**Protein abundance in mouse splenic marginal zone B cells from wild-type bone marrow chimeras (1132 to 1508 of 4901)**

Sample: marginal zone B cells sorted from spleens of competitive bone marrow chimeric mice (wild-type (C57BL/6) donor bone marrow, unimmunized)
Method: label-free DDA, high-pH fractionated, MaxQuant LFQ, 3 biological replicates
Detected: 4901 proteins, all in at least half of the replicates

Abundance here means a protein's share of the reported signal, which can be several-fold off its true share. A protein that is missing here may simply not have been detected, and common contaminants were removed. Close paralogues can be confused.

Sypl1, Synaptophysin-like protein 1 [O09117]  100 ppm
Apool, MICOS complex subunit Mic27 [Q78IK4]  100 ppm
Atad3a, ATPase family AAA domain-containing protein 3A [Q925I1]  100 ppm
Hsd17b11, Estradiol 17-beta-dehydrogenase 11 [Q9EQ06]  100 ppm
Stk24, Serine/threonine-protein kinase 24 [Q99KH8]  100 ppm
Smc3, Structural maintenance of chromosomes protein 3 [Q9CW03]  100 ppm
Trim56, E3 ubiquitin-protein ligase TRIM56 [Q80VI1]  100 ppm
Tbl1xr1, F-box-like/WD repeat-containing protein TBL1XR1 [Q8BHJ5]  100 ppm
Mcts1, Malignant T-cell-amplified sequence 1 [Q9DB27]  100 ppm
Plrg1, Pleiotropic regulator 1 [Q922V4]  100 ppm
Ddx19a, ATP-dependent RNA helicase DDX19A [Q61655]  99 ppm
Ppp3ca, Protein phosphatase 3 catalytic subunit alpha [P63328]  99 ppm
Isoc1, Isochorismatase domain-containing protein 1 [Q91V64]  99 ppm
Pfkl, ATP-dependent 6-phosphofructokinase, liver type [P12382]  99 ppm
Gltp, Glycolipid transfer protein [Q9JL62]  99 ppm
Psmb6, Proteasome subunit beta type-6 [Q60692]  99 ppm
Osgep, tRNA N6-adenosine threonylcarbamoyltransferase [Q8BWU5]  99 ppm
Ranbp2, E3 SUMO-protein ligase RanBP2 [Q9ERU9]  99 ppm
Nmt1, Glycylpeptide N-tetradecanoyltransferase 1 [O70310]  99 ppm
Srrm2, Serine/arginine repetitive matrix protein 2 [Q8BTI8]  99 ppm
Hint2, Adenosine 5'-monophosphoramidase HINT2 [Q9D0S9]  98 ppm
Dpf2, Zinc finger protein ubi-d4 [Q61103]  98 ppm
Snx6, Sorting nexin-6 [Q6P8X1]  98 ppm
Sugt1, Protein SGT1 homolog [Q9CX34]  98 ppm
Cdk7, Cyclin-dependent kinase 7 [Q03147]  98 ppm
Cstf3, Cleavage stimulation factor subunit 3 [Q99LI7]  98 ppm
Hsd17b12, Very-long-chain 3-oxoacyl-CoA reductase [O70503]  98 ppm
Rnmt, mRNA cap guanine-N(7) methyltransferase [Q9D0L8]  98 ppm
Psmd12, 26S proteasome non-ATPase regulatory subunit 12 [Q9D8W5]  98 ppm
Smap2, Stromal membrane-associated protein 2 [Q7TN29]  98 ppm
Copb2, Coatomer subunit beta' [O55029]  98 ppm
Dpm1, Dolichol-phosphate mannosyltransferase subunit 1 [O70152]  98 ppm
Lrrfip1, Leucine-rich repeat flightless-interacting protein 1 [Q3UZ39]  98 ppm
Cpt2, Carnitine O-palmitoyltransferase 2, mitochondrial [P52825]  97 ppm
Btf3l4, Transcription factor BTF3 homolog 4 [Q9CQH7]  97 ppm
Napa, Alpha-soluble NSF attachment protein [Q9DB05]  97 ppm
Atp1a1, Sodium/potassium-transporting ATPase subunit alpha-1 [Q8VDN2]  96 ppm
Ist1, IST1 homolog [Q9CX00]  96 ppm
Sacm1l, Phosphatidylinositol-3-phosphatase SAC1 [Q9EP69]  96 ppm
Cyb5a, Cytochrome b5 [P56395]  96 ppm
Exosc8, Exosome complex component RRP43 [Q9D753]  96 ppm
Surf6, Surfeit locus protein 6 [P70279]  96 ppm
Ints7, Integrator complex subunit 7 [Q7TQK1]  96 ppm
Tomm70, Mitochondrial import receptor subunit TOM70 [Q9CZW5]  96 ppm
Acadm, Medium-chain specific acyl-CoA dehydrogenase, mitochondrial [P45952]  96 ppm
Ppil1, Peptidyl-prolyl cis-trans isomerase-like 1 [Q9D0W5]  96 ppm
Hmgb3, High mobility group protein B3 [O54879]  95 ppm
Adprh, ADP-ribosylhydrolase ARH1 [P54923]  95 ppm
Nipsnap1, Protein NipSnap homolog 1 [O55125]  95 ppm
Ssu72, RNA polymerase II subunit A C-terminal domain phosphatase SSU72 [Q9CY97]  95 ppm
Itpr3, Inositol 1,4,5-trisphosphate-gated calcium channel ITPR3 [P70227]  95 ppm
Ap1m1, AP-1 complex subunit mu-1 [P35585]  95 ppm
Znf22, Zinc finger protein 22 [Q9ERU3]  95 ppm
Ifi30, Gamma-interferon-inducible lysosomal thiol reductase [Q9ESY9]  95 ppm
Vav1, Proto-oncogene vav [P27870]  95 ppm
Prpf38b, Pre-mRNA-splicing factor 38B [Q80SY5]  95 ppm
Gart, Trifunctional purine biosynthetic protein adenosine-3 [Q64737]  95 ppm
Ndufa12, NADH dehydrogenase [ubiquinone] 1 alpha subcomplex subunit 12 [Q7TMF3]  94 ppm
Son, Protein SON [Q9QX47]  94 ppm
Fcrla, Fc receptor-like A [Q920A9]  94 ppm
Nudt16l1, Tudor-interacting repair regulator protein [Q8VHN8]  94 ppm
Aimp2, Aminoacyl tRNA synthase complex-interacting multifunctional protein 2 [Q8R010]  94 ppm
Rab4b, Ras-related protein Rab-4B [Q91ZR1]  94 ppm
Ptgr3, Prostaglandin reductase-3 [Q8BGC4]  93 ppm
Pdcd6, Programmed cell death protein 6 [P12815]  93 ppm
Pck2, Phosphoenolpyruvate carboxykinase [GTP], mitochondrial [Q8BH04]  93 ppm
Ndufb10, NADH dehydrogenase [ubiquinone] 1 beta subcomplex subunit 10 [Q9DCS9]  93 ppm
Vps25, Vacuolar protein-sorting-associated protein 25 [Q9CQ80]  93 ppm
Ccnk, Cyclin-K [O88874]  93 ppm
Rabep2, Rab GTPase-binding effector protein 2 [Q91WG2]  93 ppm
Wbp11, WW domain-binding protein 11 [Q923D5]  93 ppm
Cherp, Calcium homeostasis endoplasmic reticulum protein [Q8CGZ0]  93 ppm
H1-0, Histone H1.0 [P10922]  92 ppm
Nampt, Nicotinamide phosphoribosyltransferase [Q99KQ4]  92 ppm
Pes1, Pescadillo homolog [Q9EQ61]  92 ppm
Casp6, Caspase-6 [O08738]  92 ppm
Mdp1, Magnesium-dependent phosphatase 1 [Q9D967]  92 ppm
Ube2k, Ubiquitin-conjugating enzyme E2 K [P61087]  92 ppm
Myo1c, Unconventional myosin-Ic [Q9WTI7]  91 ppm
Ipo5, Importin-5 [Q8BKC5]  91 ppm
Gtf2f2, General transcription factor IIF subunit 2 [Q8R0A0]  91 ppm
Nop10, H/ACA ribonucleoprotein complex subunit 3 [Q9CQS2]  91 ppm
Ptprcap, Protein tyrosine phosphatase receptor type C-associated protein [Q64697]  91 ppm
Dph5, Diphthine methyl ester synthase [Q9CWQ0]  90 ppm
Casp8, Caspase-8 [O89110]  90 ppm
Ankrd44, Serine/threonine-protein phosphatase 6 regulatory ankyrin repeat subunit B [B2RXR6]  90 ppm
Srsf11, Serine and arginine-rich splicing factor 11 [E9Q6E5]  90 ppm
Cmtr1, Cap-specific mRNA (nucleoside-2'-O-)-methyltransferase 1 [Q9DBC3]  90 ppm
Hnrnph3, Heterogeneous nuclear ribonucleoprotein H3 [D3Z3N4]  90 ppm
Tecr, Very-long-chain enoyl-CoA reductase [Q9CY27]  90 ppm
Stt3b, Dolichyl-diphosphooligosaccharide--protein glycosyltransferase subunit STT3B [Q3TDQ1]  90 ppm
Ddx23, Probable ATP-dependent RNA helicase DDX23 [D3Z0M9]  90 ppm
Mtnd5, NADH-ubiquinone oxidoreductase chain 5 [P03921]  90 ppm
Aldh3a2, Aldehyde dehydrogenase family 3 member A2 [P47740]  90 ppm
Oxsr1, Serine/threonine-protein kinase OSR1 [Q6P9R2]  90 ppm
Pafah1b3, Platelet-activating factor acetylhydrolase IB subunit alpha1 [Q61205]  90 ppm
Impdh2, Inosine-5'-monophosphate dehydrogenase 2 [P24547]  89 ppm
Acap1, Arf-GAP with coiled-coil, ANK repeat and PH domain-containing protein 1 [Q8K2H4]  89 ppm
Tm9sf2, Transmembrane 9 superfamily member 2 [P58021]  89 ppm
Polr2a, DNA-directed RNA polymerase II subunit RPB1 [P08775]  89 ppm
Clic4, Chloride intracellular channel protein 4 [Q9QYB1]  89 ppm
Metap2, Methionine aminopeptidase 2 [O08663]  89 ppm
Cutc, Copper homeostasis protein cutC homolog [Q9D8X1]  89 ppm
Rnpep, Aminopeptidase B [Q8VCT3]  89 ppm
Ctsa, Lysosomal protective protein [P16675]  89 ppm
Tsnax, Translin-associated protein X [Q9QZE7]  89 ppm
Aimp1, Aminoacyl tRNA synthase complex-interacting multifunctional protein 1 [P31230]  89 ppm
Smchd1, Structural maintenance of chromosomes flexible hinge domain-containing protein 1 [Q6P5D8]  89 ppm
Cers2, Ceramide synthase 2 [Q924Z4]  89 ppm
Dido1, Death-inducer obliterator 1 [Q8C9B9]  88 ppm
Slc25a1, Tricarboxylate transport protein, mitochondrial [Q8JZU2]  88 ppm
Letm1, Mitochondrial proton/calcium exchanger protein [Q9Z2I0]  88 ppm
Sdf2l1, Stromal cell-derived factor 2-like protein 1 [Q9ESP1]  88 ppm
Ptms, Parathymosin [Q9D0J8]  88 ppm
Sp1, Transcription factor Sp1 [O89090]  88 ppm
Adprs, ADP-ribosylhydrolase ARH3 [Q8CG72]  88 ppm
Mical1, [F-actin]-monooxygenase MICAL1 [Q8VDP3]  88 ppm
Ebna1bp2, Probable rRNA-processing protein EBP2 [Q9D903]  88 ppm
Rtn4, Reticulon-4 [Q99P72]  88 ppm
Cryl1, Lambda-crystallin homolog [Q99KP3]  88 ppm
Ganc, Neutral alpha-glucosidase C [Q8BVW0]  88 ppm
Ago2, Protein argonaute-2 [Q8CJG0]  88 ppm
Pcca, Propionyl-CoA carboxylase alpha chain, mitochondrial [Q91ZA3]  88 ppm
Lzic, Protein LZIC [Q8K3C3]  88 ppm
Itgb2, Integrin beta-2 [P11835]  88 ppm
Adgre5, Adhesion G protein-coupled receptor E5 [Q9Z0M6]  88 ppm
Tnfaip8, Tumor necrosis factor alpha-induced protein 8 [Q921Z5]  88 ppm
Strn, Striatin [O55106]  87 ppm
Tfg, TFG protein [Q9Z1A1]  87 ppm
Fam107b, Protein FAM107B [Q3TGF2]  87 ppm
Cope, Coatomer subunit epsilon [O89079]  87 ppm
Rbm10, RNA-binding protein 10 [Q99KG3]  87 ppm
Sltm, SAFB-like transcription modulator [Q8CH25]  87 ppm
Csrp1, Cysteine and glycine-rich protein 1 [P97315]  87 ppm
Gbp6, Guanylate-binding protein 6 [A0A0G2JDV3]  87 ppm
Cggbp1, CGG triplet repeat-binding protein 1 [Q8BHG9]  86 ppm
Nfkb2, Nuclear factor NF-kappa-B p100 subunit [Q9WTK5]  86 ppm
Rexo2, Oligoribonuclease, mitochondrial [Q9D8S4]  86 ppm
Ncf2, Neutrophil cytosol factor 2 [O70145]  86 ppm
Nars1, Asparagine--tRNA ligase, cytoplasmic [Q8BP47]  86 ppm
Oxct1, Succinyl-CoA:3-ketoacid coenzyme A transferase 1, mitochondrial [Q9D0K2]  86 ppm
Ubxn1, UBX domain-containing protein 1 [Q922Y1]  86 ppm
Rela, Transcription factor p65 [Q04207]  86 ppm
Septin11, Septin-11 [Q8C1B7]  86 ppm
Plpbp, Pyridoxal phosphate homeostasis protein [Q9Z2Y8]  86 ppm
Lnpep, Leucyl-cystinyl aminopeptidase [Q8C129]  86 ppm
Ppa2, Inorganic pyrophosphatase 2, mitochondrial [Q91VM9]  85 ppm
Phf6, PHD finger protein 6 [Q9D4J7]  85 ppm
Clint1, Clathrin interactor 1 [Q99KN9]  85 ppm
Fkbp2, Peptidyl-prolyl cis-trans isomerase FKBP2 [P45878]  85 ppm
Chmp2a, Charged multivesicular body protein 2a [Q9DB34]  85 ppm
Grpel1, GrpE protein homolog 1, mitochondrial [Q99LP6]  85 ppm
Tiprl, TIP41-like protein [Q8BH58]  85 ppm
Iars2, Isoleucine--tRNA ligase, mitochondrial [Q8BIJ6]  85 ppm
Tnfaip8l2, Tumor necrosis factor alpha-induced protein 8-like protein 2 [Q9D8Y7]  85 ppm
Crkl, Crk-like protein [P47941]  85 ppm
Fgd2, FYVE, RhoGEF and PH domain-containing protein 2 [Q8BY35]  84 ppm
Lgals1, Galectin-1 [P16045]  84 ppm
Flna, Filamin-A [Q8BTM8]  84 ppm
Fip1l1, Pre-mRNA 3'-end-processing factor FIP1 [Q9D824]  84 ppm
Arhgap4, Rho GTPase activating protein 4 [B1AUX5]  84 ppm
Vps26a, Vacuolar protein sorting-associated protein 26A [P40336]  84 ppm
Smndc1, Survival of motor neuron-related-splicing factor 30 [Q8BGT7]  84 ppm
Trap1, Heat shock protein 75 kDa, mitochondrial [Q9CQN1]  84 ppm
Adss2, Adenylosuccinate synthetase isozyme 2 [P46664]  84 ppm
Ahsa1, Activator of 90 kDa heat shock protein ATPase homolog 1 [Q8BK64]  84 ppm
Nup205, Nucleoporin 205 [A0A0J9YUD5]  83 ppm
Apbb1ip, Amyloid beta A4 precursor protein-binding family B member 1-interacting protein [Q8R5A3]  83 ppm
Wdr5, WD repeat-containing protein 5 [P61965]  83 ppm
Srsf9, Serine/arginine-rich splicing factor 9 [Q9D0B0]  83 ppm
Eif3h, Eukaryotic translation initiation factor 3 subunit H [Q91WK2]  83 ppm
Mrpl43, Large ribosomal subunit protein mL43 [Q99N89]  83 ppm
Nup93, Nuclear pore complex protein Nup93 [Q8BJ71]  83 ppm
Cpsf3, Cleavage and polyadenylation specificity factor subunit 3 [Q9QXK7]  83 ppm
Lims1, LIM and senescent cell antigen-like-containing domain protein 1 [Q99JW4]  83 ppm
Arhgef6, Rho guanine nucleotide exchange factor 6 [Q8K4I3]  83 ppm
Npepl1, Probable aminopeptidase NPEPL1 [Q6NSR8]  83 ppm
Znf512, Zinc finger protein 512 [Q69Z99]  83 ppm
Exosc7, Exosome complex exonuclease RRP42 [Q9D0M0]  83 ppm
Ncoa5, Nuclear receptor coactivator 5 [Q91W39]  83 ppm
Exosc5, Exosome complex component RRP46 [Q9CRA8]  83 ppm
Uchl5, Ubiquitin carboxyl-terminal hydrolase isozyme L5 [Q9WUP7]  82 ppm
Rsu1, Ras suppressor protein 1 [Q01730]  82 ppm
Anxa1, Annexin A1 [P10107]  82 ppm
Bzw2, eIF5-mimic protein 1 [Q91VK1]  82 ppm
Blmh, Bleomycin hydrolase [Q8R016]  82 ppm
Hacd3, Very-long-chain (3R)-3-hydroxyacyl-CoA dehydratase 3 [Q8K2C9]  82 ppm
Itpa, Inosine triphosphate pyrophosphatase [Q9D892]  82 ppm
Pum3, Pumilio homolog 3 [Q8BKS9]  82 ppm
Vrk3, Serine/threonine-protein kinase VRK3 [Q8K3G5]  82 ppm
Hck, Tyrosine-protein kinase HCK [P08103]  82 ppm
Txnrd1, Thioredoxin reductase 1, cytoplasmic [Q9JMH6]  82 ppm
Abi3, ABI gene family member 3 [Q8BYZ1]  82 ppm
Stt3a, Dolichyl-diphosphooligosaccharide--protein glycosyltransferase subunit STT3A [P46978]  82 ppm
Hsdl2, Hydroxysteroid dehydrogenase-like protein 2 [Q2TPA8]  82 ppm
Nipsnap2, Protein NipSnap homolog 2 [O55126]  82 ppm
Itgal, Integrin alpha-L [P24063]  82 ppm
Akap8, A-kinase anchor protein 8 [Q9DBR0]  81 ppm
Dnaja1, DnaJ homolog subfamily A member 1 [P63037]  81 ppm
Uba7, Ubiquitin-like modifier-activating enzyme 7 [Q9DBK7]  81 ppm
Them6, Protein THEM6 [Q80ZW2]  81 ppm
Eps15, Epidermal growth factor receptor substrate 15 [P42567]  81 ppm
Zc3h14, Zinc finger CCCH domain-containing protein 14 [Q8BJ05]  81 ppm
Drap1, Dr1-associated corepressor [Q9D6N5]  81 ppm
Pts, 6-pyruvoyl tetrahydrobiopterin synthase [Q9R1Z7]  81 ppm
Srm, Spermidine synthase [Q64674]  81 ppm
Adrm1, Proteasomal ubiquitin receptor ADRM1 [Q9JKV1]  81 ppm
Nras, GTPase NRas [P08556]  81 ppm
Pip4k2b, Phosphatidylinositol 5-phosphate 4-kinase type-2 beta [Q80XI4]  81 ppm
Pafah1b2, Platelet-activating factor acetylhydrolase IB subunit alpha2 [Q61206]  80 ppm
Dr1, Protein Dr1 [Q91WV0]  80 ppm
Rab5a, Ras-related protein Rab-5A [Q9CQD1]  80 ppm
Map4k1, Mitogen-activated protein kinase kinase kinase kinase 1 [P70218]  80 ppm
Hectd4, HECT domain E3 ubiquitin protein ligase 4 [E9Q2E4]  80 ppm, seen in 2 of 3
Acyp1, Acylphosphatase-1 [P56376]  80 ppm
Nsun2, RNA cytosine C(5)-methyltransferase NSUN2 [Q1HFZ0]  80 ppm
Cpne3, Copine-3 [Q8BT60]  80 ppm
Polr2e, DNA-directed RNA polymerases I, II, and III subunit RPABC1 [Q80UW8]  80 ppm
Mboat7, Membrane-bound acylglycerophosphatidylinositol O-acyltransferase MBOAT7 [Q8CHK3]  80 ppm
Gpx4, Phospholipid hydroperoxide glutathione peroxidase GPX4 [O70325]  79 ppm
Csnk1a1, Casein kinase I isoform alpha [Q8BK63]  79 ppm
Hexim1, Protein HEXIM1 [Q8R409]  79 ppm
Mtrex, Exosome RNA helicase MTR4 [Q9CZU3]  79 ppm
U2surp, U2 snRNP-associated SURP motif-containing protein [Q6NV83]  79 ppm
Cmas, N-acylneuraminate cytidylyltransferase [Q99KK2]  79 ppm
Rrbp1, Ribosome-binding protein 1 [Q99PL5]  79 ppm
Prpsap1, Phosphoribosyl pyrophosphate synthase-associated protein 1 [Q9D0M1]  79 ppm
Rrp9, U3 small nucleolar RNA-interacting protein 2 [Q91WM3]  79 ppm
Arhgap30, Rho GTPase-activating protein 30 [Q640N3]  79 ppm
Atp2a2, Sarcoplasmic/endoplasmic reticulum calcium ATPase 2 [O55143]  79 ppm
Atp6v1e1, V-type proton ATPase subunit E 1 [P50518]  79 ppm
Dctn2, Dynactin subunit 2 [Q99KJ8]  79 ppm
Ppp1r8, Nuclear inhibitor of protein phosphatase 1 [Q8R3G1]  78 ppm
Rbm17, Splicing factor 45 [Q8JZX4]  78 ppm
Gbp3, Guanylate-binding protein 3 [Q61107]  78 ppm
Ipo7, Importin-7 [Q9EPL8]  78 ppm
Sin3a, Paired amphipathic helix protein Sin3a [Q60520]  78 ppm
Rida, 2-iminobutanoate/2-iminopropanoate deaminase [P52760]  78 ppm
Plaa, Phospholipase A-2-activating protein [P27612]  78 ppm
Gspt1, Eukaryotic peptide chain release factor GTP-binding subunit ERF3A [Q8R050]  78 ppm
Slc25a20, Mitochondrial carnitine/acylcarnitine carrier protein [Q9Z2Z6]  78 ppm
Psme3, Proteasome activator complex subunit 3 [P61290]  78 ppm
Hsdl1, Inactive hydroxysteroid dehydrogenase-like protein 1 [Q8BTX9]  78 ppm
Stoml2, Stomatin-like protein 2, mitochondrial [Q99JB2]  78 ppm
Qki, KH domain-containing RNA-binding protein QKI [Q9QYS9]  78 ppm
Armc10, Armadillo repeat-containing protein 10 [Q9D0L7]  78 ppm
Add3, Gamma-adducin [Q9QYB5]  78 ppm
Frg1, Protein FRG1 [P97376]  78 ppm
Gtpbp4, GTP-binding protein 4 [Q99ME9]  78 ppm
Gmps, GMP synthase [glutamine-hydrolyzing] [Q3THK7]  78 ppm
Pafah1b1, Platelet-activating factor acetylhydrolase IB subunit beta [P63005]  78 ppm
Sipa1, Signal-induced proliferation-associated protein 1 [P46062]  78 ppm
Ddx42, ATP-dependent RNA helicase DDX42 [Q810A7]  77 ppm
Psph, Phosphoserine phosphatase [Q99LS3]  77 ppm
Ppp1r2, Protein phosphatase inhibitor 2 [Q9DCL8]  77 ppm
Zbtb8os, Protein archease [Q505B7]  77 ppm
Pura, Transcriptional activator protein Pur-alpha [P42669]  77 ppm
Ap2b1, AP-2 complex subunit beta [Q9DBG3]  77 ppm
Ttc38, Tetratricopeptide repeat protein 38 [A3KMP2]  77 ppm
Hm13, Signal peptide peptidase [Q9D8V0]  77 ppm
As3mt, Arsenite methyltransferase [Q91WU5]  77 ppm
Rad23a, UV excision repair protein RAD23 homolog A [P54726]  77 ppm
Ccdc134, Coiled-coil domain-containing protein 134 [Q8C7V8]  76 ppm
Polr2g, DNA-directed RNA polymerase II subunit RPB7 [P62488]  76 ppm
Prpf4, U4/U6 small nuclear ribonucleoprotein Prp4 [Q9DAW6]  76 ppm
Rdx, Radixin [P26043]  76 ppm
Sart1, U4/U6.U5 tri-snRNP-associated protein 1 [Q9Z315]  76 ppm
Nmi, N-myc-interactor [O35309]  76 ppm
Rassf2, Ras association domain-containing protein 2 [Q8BMS9]  76 ppm
Exosc3, Exosome complex component RRP40 [Q7TQK4]  76 ppm
Nup62, Nuclear pore glycoprotein p62 [Q63850]  76 ppm
Wdr43, WD repeat-containing protein 43 [Q6ZQL4]  75 ppm
Emd, Emerin [O08579]  75 ppm
Ppp1cb, Serine/threonine-protein phosphatase PP1-beta catalytic subunit [P62141]  75 ppm
Psmd8, 26S proteasome non-ATPase regulatory subunit 8 [Q9CX56]  75 ppm
Galk1, Galactokinase [Q9R0N0]  75 ppm
Psmb7, Proteasome subunit beta type-7 [P70195]  75 ppm
Ctcf, Transcriptional repressor CTCF [Q61164]  75 ppm
Ubqln1, Ubiquilin-1 [Q8R317]  75 ppm
Stap1, Signal-transducing adaptor protein 1 [Q9JM90]  75 ppm
Fcgr2, Low affinity immunoglobulin gamma Fc region receptor II [P08101]  75 ppm
Sympk, Symplekin [Q80X82]  75 ppm
Aldh18a1, Delta-1-pyrroline-5-carboxylate synthase [Q9Z110]  75 ppm
Acadvl, Very long-chain specific acyl-CoA dehydrogenase, mitochondrial [P50544]  75 ppm
Epb41, Protein 4.1 [P48193]  75 ppm
Coq9, Ubiquinone biosynthesis protein COQ9, mitochondrial [Q8K1Z0]  75 ppm
Nifk, MKI67 FHA domain-interacting nucleolar phosphoprotein [Q91VE6]  75 ppm
Pcbd2, Pterin-4-alpha-carbinolamine dehydratase 2 [Q9CZL5]  75 ppm
Vps36, Vacuolar protein-sorting-associated protein 36 [Q91XD6]  74 ppm
Ensa, Alpha-endosulfine [P60840]  74 ppm
Rftn1, Raftlin [Q6A0D4]  74 ppm
Htra2, Serine protease HTRA2, mitochondrial [Q9JIY5]  74 ppm
Ogfr, Opioid growth factor receptor [Q99PG2]  74 ppm
Pbdc1, Protein PBDC1 [Q9D0B6]  74 ppm
Taf15, TAF15 RNA polymerase II, TATA box binding protein (TBP)-associated factor [Q8BQ46]  74 ppm
Rufy1, RUN and FYVE domain-containing protein 1 [Q8BIJ7]  74 ppm
Dnajc7, DnaJ homolog subfamily C member 7 [Q9QYI3]  74 ppm
Ndufa2, NADH dehydrogenase [ubiquinone] 1 alpha subcomplex subunit 2 [Q9CQ75]  74 ppm
Thumpd3, tRNA (guanine(6)-N(2))-methyltransferase THUMP3 [P97770]  74 ppm
Baz1b, Tyrosine-protein kinase BAZ1B [Q9Z277]  74 ppm
Stx7, Syntaxin-7 [O70439]  74 ppm
Tomm20, Mitochondrial import receptor subunit TOM20 homolog [Q9DCC8]  74 ppm, seen in 2 of 3
Arglu1, Arginine and glutamate-rich protein 1 [Q3UL36]  74 ppm
Gstt2, Glutathione S-transferase theta-2 [Q61133]  74 ppm
Hsph1, Heat shock protein 105 kDa [Q61699]  73 ppm
Rps24, Small ribosomal subunit protein eS24 [P62849]  73 ppm
Eif5b, Eukaryotic translation initiation factor 5B [Q05D44]  73 ppm
Grk2, Beta-adrenergic receptor kinase 1 [Q99MK8]  73 ppm
Pacsin2, Protein kinase C and casein kinase substrate in neurons protein 2 [Q9WVE8]  73 ppm
Atp6v1g1, V-type proton ATPase subunit G 1 [Q9CR51]  73 ppm
Mcm4, DNA replication licensing factor MCM4 [P49717]  73 ppm
H2-Q7/H2-Q9, H-2 class I histocompatibility antigen, Q7 alpha chain [P14429]  73 ppm
Washc4, WASH complex subunit 4 [Q3UMB9]  73 ppm
Ndufb5, NADH dehydrogenase [ubiquinone] 1 beta subcomplex subunit 5, mitochondrial [Q9CQH3]  73 ppm
Polr2c, DNA-directed RNA polymerase II subunit RPB3 [P97760]  73 ppm
Fdxr, NADPH:adrenodoxin oxidoreductase, mitochondrial [Q61578]  73 ppm
Mcm3, DNA replication licensing factor MCM3 [P25206]  73 ppm
Snap29, Synaptosomal-associated protein 29 [Q9ERB0]  73 ppm
Pdap1, 28 kDa heat- and acid-stable phosphoprotein [Q3UHX2]  73 ppm
Upf1, Regulator of nonsense transcripts 1 [Q9EPU0]  73 ppm
Cept1, Choline/ethanolaminephosphotransferase 1 [Q8BGS7]  73 ppm
Cd48, CD48 antigen [P18181]  72 ppm
Dennd4b, DENN domain-containing protein 4B [Q3U1Y4]  72 ppm
Reep5, Receptor expression-enhancing protein 5 [Q60870]  72 ppm
Hdgfl2, Hepatoma-derived growth factor-related protein 2 [Q3UMU9]  72 ppm
Copz1, Coatomer subunit zeta-1 [P61924]  72 ppm
Mbd2, Methyl-CpG-binding domain protein 2 [Q9Z2E1]  72 ppm
Nipsnap3b, Protein NipSnap homolog 3B [Q9CQE1]  72 ppm
Rer1, Protein RER1 [Q9CQU3]  72 ppm
Ppm1a, Protein phosphatase 1A [P49443]  72 ppm
Exosc2, Exosome complex component RRP4 [Q8VBV3]  72 ppm
Cd2ap, CD2-associated protein [Q9JLQ0]  72 ppm
Add1, Alpha-adducin [Q9QYC0]  72 ppm
Zc3h4, Zinc finger CCCH domain-containing protein 4 [Q6ZPZ3]  71 ppm
Trip12, E3 ubiquitin-protein ligase TRIP12 [G5E870]  71 ppm
Dock10, Dedicator of cytokinesis protein 10 [Q8BZN6]  71 ppm
Chordc1, Cysteine and histidine-rich domain-containing protein 1 [Q9D1P4]  71 ppm
Nmral1, NmrA-like family domain-containing protein 1 [Q8K2T1]  71 ppm
Nfkb1, Nuclear factor NF-kappa-B p105 subunit [P25799]  71 ppm
Mcm2, DNA replication licensing factor MCM2 [P97310]  71 ppm
Acp6, Lysophosphatidic acid phosphatase type 6 [Q8BP40]  71 ppm
Gns, N-acetylglucosamine-6-sulfatase [Q8BFR4]  71 ppm
Cops6, COP9 signalosome complex subunit 6 [O88545]  70 ppm
Apip, Methylthioribulose-1-phosphate dehydratase [Q9WVQ5]  70 ppm
Myo1e, Unconventional myosin-Ie [E9Q634]  70 ppm
Dhrs4, Dehydrogenase/reductase SDR family member 4 [Q99LB2]  70 ppm
Synj2bp, Synaptojanin-2-binding protein [Q9D6K5]  70 ppm
Ptpn2, Tyrosine-protein phosphatase non-receptor type 2 [Q06180]  70 ppm
Cops8, COP9 signalosome complex subunit 8 [Q8VBV7]  70 ppm
Fasn, Fatty acid synthase [P19096]  70 ppm
Bles03, UPF0696 protein C11orf68 homolog [Q8VD62]  70 ppm
Prrc1, Protein PRRC1 [Q3UPH1]  70 ppm
Haao, 3-hydroxyanthranilate 3,4-dioxygenase [Q78JT3]  70 ppm
Eif3m, Eukaryotic translation initiation factor 3 subunit M [Q99JX4]  69 ppm
Lrrc47, Leucine-rich repeat-containing protein 47 [Q505F5]  69 ppm
Lgals9, Galectin-9 [O08573]  69 ppm
Rbm12, RNA-binding protein 12 [Q8R4X3]  69 ppm
Git2, ARF GTPase-activating protein GIT2 [Q9JLQ2]  69 ppm
Gatd1, Glutamine amidotransferase-like class 1 domain-containing protein 1 [Q8BFQ8]  69 ppm
Clpp, ATP-dependent Clp protease proteolytic subunit, mitochondrial [O88696]  69 ppm
Denr, Density-regulated protein [Q9CQJ6]  69 ppm
Tmsb10, Thymosin beta-10 [Q6ZWY8]  69 ppm
Nfatc3, Nuclear factor of activated T-cells, cytoplasmic 3 [P97305]  69 ppm
Slc44a2, Choline transporter-like protein 2 [Q8BY89]  69 ppm
Cpsf2, Cleavage and polyadenylation specificity factor subunit 2 [O35218]  69 ppm
Cul5, Cullin-5 [Q9D5V5]  69 ppm
Csnk2b, Casein kinase II subunit beta [P67871]  69 ppm
Ppp1r18, Phostensin [Q8BQ30]  68 ppm
Ndufc2, NADH dehydrogenase [ubiquinone] 1 subunit C2 [Q9CQ54]  68 ppm
Zmpste24, CAAX prenyl protease 1 homolog [Q80W54]  68 ppm
Nudt16, U8 snoRNA-decapping enzyme [Q6P3D0]  68 ppm
Hps3, BLOC-2 complex member HPS3 [Q91VB4]  68 ppm
Rbm12b1, RNA-binding protein 12B-A [Q80YR9]  68 ppm
Usp9x, Ubiquitin carboxyl-terminal hydrolase 9X [P70398]  68 ppm
Bak1, Bcl-2 homologous antagonist/killer [O08734]  68 ppm
Ap2a1, AP-2 complex subunit alpha-1 [P17426]  68 ppm
Hmgn5, High mobility group nucleosome-binding domain-containing protein 5 [Q9JL35]  68 ppm